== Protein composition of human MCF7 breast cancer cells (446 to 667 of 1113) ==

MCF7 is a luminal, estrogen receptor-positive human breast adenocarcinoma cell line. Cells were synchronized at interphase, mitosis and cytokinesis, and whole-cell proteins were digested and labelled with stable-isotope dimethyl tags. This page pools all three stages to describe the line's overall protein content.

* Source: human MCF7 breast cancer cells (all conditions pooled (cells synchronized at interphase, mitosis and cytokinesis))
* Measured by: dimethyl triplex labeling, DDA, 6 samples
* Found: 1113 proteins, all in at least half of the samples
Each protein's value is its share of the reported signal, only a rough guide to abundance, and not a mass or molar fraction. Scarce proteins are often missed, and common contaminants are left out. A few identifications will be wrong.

* MAPRE1 [Q15691]: 0.022%
* SNU13 [P55769]: 0.022%
* PRMT1 [Q99873]: 0.022%
* RPL36 [Q9Y3U8]: 0.022%
* PSMC1 [P62191]: 0.022%
* PAFAH1B2 [P68402]: 0.022%
* RPL22 [P35268]: 0.021%
* SF3B2 [Q13435]: 0.021%
* PSMD13 [Q9UNM6]: 0.021%
* ECH1 [Q13011]: 0.021%
* HSP90AB2P [Q58FF8]: 0.021%, found in 3 of 6
* CYCS [P99999]: 0.021%
* PSMC6 [P62333]: 0.021%
* UGP2 [Q16851]: 0.021%
* RPL28 [P46779]: 0.021%
* EDF1 [O60869]: 0.021%
* GLOD4 [Q9HC38]: 0.021%
* MAOB [P27338]: 0.021%
* COPB2 [P35606]: 0.021%
* YBX1/YBX3 [P67809]: 0.021%
* TUBA1C [Q9BQE3]: 0.02%
* RPS24 [P62847]: 0.02%
* ERH [P84090]: 0.02%
* ARF3/ARF1 [P61204]: 0.02%
* UMPS [P11172]: 0.02%
* HNRNPR [O43390]: 0.02%
* RPS6 [P62753]: 0.02%
* ARPC2 [O15144]: 0.02%
* DCXR [Q7Z4W1]: 0.02%
* SARS1 [P49591]: 0.02%
* PSMD4 [P55036]: 0.02%
* SNX3 [O60493]: 0.02%
* PRKAR1A [P10644]: 0.02%
* IDH1 [O75874]: 0.02%
* DYNC1H1 [Q14204]: 0.02%
* ANP32B [Q92688]: 0.02%
* CTNNA1 [P35221]: 0.02%
* PSMB3 [P49720]: 0.019%
* BZW2 [Q9Y6E2]: 0.019%
* RPS27 [P42677]: 0.019%
* RPL35A [P18077]: 0.019%
* ALYREF [Q86V81]: 0.019%
* SHMT1 [P34896]: 0.019%
* G3BP1 [Q13283]: 0.019%
* SNRPE [P62304]: 0.019%
* MCM2 [P49736]: 0.019%
* VAT1 [Q99536]: 0.019%
* SNRPD1 [P62314]: 0.019%
* MCM7 [P33993]: 0.019%
* PSMB5 [P28074]: 0.019%
* TRIM25 [Q14258]: 0.018%
* CDC42 [P60953]: 0.018%, found in 5 of 6
* TLN1 [Q9Y490]: 0.018%
* RAB14 [P61106]: 0.018%
* RPL36AL/RPL36A [Q969Q0]: 0.018%
* AK2 [P54819]: 0.018%
* FDPS [P14324]: 0.018%
* DHRS4/DHRS4L1 [Q9BTZ2]: 0.018%
* ELAVL1 [Q15717]: 0.018%
* ST13/ST13P4/ST13P5 [P50502]: 0.018%
* PODXL [O00592]: 0.017%
* HNRNPUL2 [Q1KMD3]: 0.017%
* CD47 [Q08722]: 0.017%, found in 4 of 6
* DDOST [P39656]: 0.017%
* AIFM1 [O95831]: 0.017%
* SEPTIN7 [Q16181]: 0.017%
* SRP9 [P49458]: 0.017%
* ETF1 [P62495]: 0.017%
* AIMP1 [Q12904]: 0.017%
* PSMD1 [Q99460]: 0.017%
* UBE2D2/UBE2D3 [P62837]: 0.017%
* MCM4 [P33991]: 0.017%
* TMSB4X [P62328]: 0.017%, found in 3 of 6
* ADH5 [P11766]: 0.017%
* COPG1 [Q9Y678]: 0.017%
* PRPF8 [Q6P2Q9]: 0.017%
* BCAP31 [P51572]: 0.016%
* SSB [P05455]: 0.016%
* SUB1 [P53999]: 0.016%
* RTCB [Q9Y3I0]: 0.016%
* KHSRP [Q92945]: 0.016%
* HADHA [P40939]: 0.016%
* RPL37A [P61513]: 0.016%
* AP2B1 [P63010]: 0.016%
* PCMT1 [P22061]: 0.016%
* PSMC3 [P17980]: 0.016%
* GSS [P48637]: 0.016%
* SRP72 [O76094]: 0.016%
* PRPF19 [Q9UMS4]: 0.016%
* UNC45A [Q9H3U1]: 0.016%
* DNAJB1 [P25685]: 0.016%
* KIF5B [P33176]: 0.016%
* PSMC5 [P62195]: 0.015%
* ACAT2 [Q9BWD1]: 0.015%
* NAGK [Q9UJ70]: 0.015%
* EIF6 [P56537]: 0.015%
* EIF4G1 [Q04637]: 0.015%, found in 3 of 6
* NEDD8 [Q15843]: 0.015%, found in 4 of 6
* UBE2Z [Q9H832]: 0.015%
* NDUFAB1 [O14561]: 0.015%
* AHSA1 [O95433]: 0.015%
* HDAC1 [Q13547]: 0.015%
* UFM1 [P61960]: 0.015%
* UGDH [O60701]: 0.015%
* EWSR1 [Q01844]: 0.015%
* GART [P22102]: 0.015%
* FEN1 [P39748]: 0.015%
* PPIC [P45877]: 0.014%
* RIDA [P52758]: 0.014%
* CSTB [P04080]: 0.014%
* TUBB6 [Q9BUF5]: 0.014%
* SRSF11 [Q05519]: 0.014%
* RPS16 [P62249]: 0.014%
* CLTA [P09496]: 0.014%
* DNAJA1 [P31689]: 0.014%
* RPS17 [P08708]: 0.014%
* JUP [P14923]: 0.014%
* ARPC1B [O15143]: 0.014%
* CAPZA2 [P47755]: 0.014%
* RPA1 [P27694]: 0.014%
* MAT2A [P31153]: 0.014%
* EIF4E [P06730]: 0.014%
* EPCAM [P16422]: 0.014%
* NUDT21 [O43809]: 0.014%
* ARL3 [P36405]: 0.014%
* TBCB [Q99426]: 0.013%
* H2AX/H2AC1 [P16104]: 0.013%, found in 3 of 6
* RAB21 [Q9UL25]: 0.013%
* CTPS1 [P17812]: 0.013%
* EIF3D [O15371]: 0.013%
* HNRNPUL1 [Q9BUJ2]: 0.013%
* SRM [P19623]: 0.013%
* COMT [P21964]: 0.013%, found in 4 of 6
* DDX39A [O00148]: 0.013%, found in 3 of 6
* CLTB [P09497]: 0.013%
* ETFB [P38117]: 0.013%
* PSPC1 [Q8WXF1]: 0.013%
* FKBP3 [Q00688]: 0.013%
* RHOA [P61586]: 0.013%
* BANF1 [O75531]: 0.013%
* GET3 [O43681]: 0.013%
* PSMA2 [P25787]: 0.013%
* RPS21 [P63220]: 0.013%
* TMOD3/TMOD1 [Q9NYL9]: 0.012%
* PSMB4 [P28070]: 0.012%
* SKP1 [P63208]: 0.012%
* GPD1L [Q8N335]: 0.012%
* SLC1A5 [Q15758]: 0.012%
* RPL22L1 [Q6P5R6]: 0.012%
* CMPK1 [P30085]: 0.012%
* TRIP13 [Q15645]: 0.012%
* CAT [P04040]: 0.012%
* RBM3 [P98179]: 0.012%
* MARS1 [P56192]: 0.012%
* H2AC6/H2AC25/H2AC4 [Q93077]: 0.012%, found in 5 of 6
* H1-10 [Q92522]: 0.012%
* PPP6C [O00743]: 0.012%, found in 3 of 6
* IPO7 [O95373]: 0.012%
* CKMT1A [P12532]: 0.012%
* RBM14 [Q96PK6]: 0.012%
* HMGB2 [P26583]: 0.012%, found in 5 of 6
* TMPO [P42166]: 0.012%
* API5 [Q9BZZ5]: 0.012%, found in 4 of 6
* NOLC1 [Q14978]: 0.012%
* PSMD14 [O00487]: 0.012%
* SLC25A3 [Q00325]: 0.012%
* GSTO1 [P78417]: 0.012%
* EIF4H [Q15056]: 0.012%
* TARS1 [P26639]: 0.012%
* UBE2M [P61081]: 0.012%
* SHTN1 [A0MZ66]: 0.011%
* AP1G1 [O43747]: 0.011%
* ARPC4 [P59998]: 0.011%, found in 3 of 6
* NARS1 [O43776]: 0.011%
* HDLBP [Q00341]: 0.011%
* NUMA1 [Q14980]: 0.011%
* GMPS [P49915]: 0.011%
* FBL [P22087]: 0.011%
* HTATSF1 [O43719]: 0.011%
* JPT1 [Q9UK76]: 0.011%
* AIP [O00170]: 0.011%
* RAD23B [P54727]: 0.011%
* GGCT [O75223]: 0.011%
* ANXA6 [P08133]: 0.011%
* MCM3 [P25205]: 0.011%
* SHMT2 [P34897]: 0.011%
* CBX5 [P45973]: 0.011%
* PFDN1 [O60925]: 0.011%
* SRRT [Q9BXP5]: 0.011%
* TXNDC12 [O95881]: 0.01%
* ACTR1A [P61163]: 0.01%
* YARS1 [P54577]: 0.01%
* VPS35 [Q96QK1]: 0.01%
* DSP [P15924]: 0.01%
* RAB5C [P51148]: 0.01%
* HNRNPH3 [P31942]: 0.01%, found in 5 of 6
* SNRPG/SNRPGP15 [P62308]: 0.01%, found in 3 of 6
* UQCRC1 [P31930]: 0.01%
* SUPT16H [Q9Y5B9]: 0.01%
* JPT2 [Q9H910]: 0.01%
* PPP5C [P53041]: 0.01%
* TFG [Q92734]: 0.01%
* CDV3 [Q9UKY7]: 0.01%
* EIF3J [O75822]: 0.01%
* PSMB2 [P49721]: 0.01%, found in 5 of 6
* GLO1 [Q04760]: 0.01%
* PCNP [Q8WW12]: 0.01%
* TIAL1 [Q01085]: 0.01%
* DNM2 [P50570]: 0.01%
* PSMB7 [Q99436]: 0.01%, found in 3 of 6
* RTN4 [Q9NQC3]: 0.01%
* HMGN1 [P05114]: 0.0099%
* BLVRB [P30043]: 0.0099%, found in 5 of 6
* RANGAP1 [P46060]: 0.0099%
* PDLIM1 [O00151]: 0.0098%
* EIF5 [P55010]: 0.0098%
* SELENBP1 [Q13228]: 0.0097%
* SH3BGRL [O75368]: 0.0097%
* EIF3C/EIF3CL [Q99613]: 0.0097%
* PHGDH [O43175]: 0.0096%
* DLST [P36957]: 0.0096%
* FKBP2 [P26885]: 0.0095%